Title: Microglial proteome 30 days after controlled cortical impact versus sham in 20-month-old mice

Aged male C57BL/6 mice received a controlled cortical impact, a surgical model of traumatic brain injury, or a sham scalp incision. Injured mice were given intranasal PBS 48 hours after injury as the vehicle control for a vesicle therapy. Thirty days after injury, microglia were sorted by flow cytometry from the injured-side hemisphere and compared with those of sham mice.

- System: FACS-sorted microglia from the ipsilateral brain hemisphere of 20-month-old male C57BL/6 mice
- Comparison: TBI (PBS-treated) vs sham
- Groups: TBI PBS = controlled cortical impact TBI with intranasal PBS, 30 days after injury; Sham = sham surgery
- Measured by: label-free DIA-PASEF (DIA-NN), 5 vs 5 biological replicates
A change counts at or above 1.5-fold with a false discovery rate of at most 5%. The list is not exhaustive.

Of 6278 proteins compared, 3 were higher and none lower in “TBI PBS” than in “Sham”.

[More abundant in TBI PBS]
- Ftl1 [6.7-fold, 5/5 agree, q=7e-05]
- Fth1 [3.9-fold, 5/5 agree, q=0.0005]
- Ifi211 [2.4-fold, 5/5 agree, q=0.007]

The ferritin light and heavy chains, which together form the iron-storage shell, rise several-fold in microglia from injured brains. This fits microglia taking up iron released from bleeding at the lesion. Interferon-activable protein 211, an interferon-inducible gene, also rises.